**Escherichia coli amiB – N-acetylmuramoyl-L-alanine amidase AmiB**

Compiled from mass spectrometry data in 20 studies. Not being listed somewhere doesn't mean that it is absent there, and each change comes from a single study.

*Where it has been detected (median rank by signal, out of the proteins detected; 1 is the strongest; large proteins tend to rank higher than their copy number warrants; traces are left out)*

- cultured cells  no. 1100 of 2100 (15 studies, middle half 980 to 1200)
- cultured cells (Escherichia coli with Escherichia virus T7)  no. 1400 of 2700 (1 study)

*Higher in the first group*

- sdsR deletion vs wild type, in Escherichia coli K-12 MG1655 cells grown in Gutnick minimal medium and nitrogen-starved for 24 h: 1.6-fold (n=3)
- lon E240K suppressor vs rnpA49 parent, both at 40 C, in Escherichia coli K-12 MG1655 cultures: 1.4-fold (n=2)
- 5x rnpA49 amplification vs rnpA49 parent, both at 40 C, in Escherichia coli K-12 MG1655 cultures: 1.6-fold (n=2)
- tsp deletion vs wild type, in Escherichia coli K-12 MG1655 cells in late stationary phase LB culture: 7.5-fold (n=3)

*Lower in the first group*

- tolC ybjP double deletion vs wild type, stationary phase, in Escherichia coli BW25113 cells grown in Mueller Hinton broth, stationary phase: 2.1-fold (n=3)
- Resc4 expression vs natural metC expression, in soluble fraction of E. coli delta metC cells grown in minimal medium to stationary phase: 1.6-fold (n=3)